## Danio rerio dnajc11 – DnaJ (Hsp40) homolog, subfamily C, member 11a [F1QWW6]

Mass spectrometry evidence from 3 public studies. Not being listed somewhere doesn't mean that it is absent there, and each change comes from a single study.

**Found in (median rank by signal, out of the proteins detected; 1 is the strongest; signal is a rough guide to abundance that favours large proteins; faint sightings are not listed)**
- liver | #1800 of 5200 (1 study)
- larval trunk | #3300 of 5700 (1 study)
- embryo | #4100 of 7700 (1 study)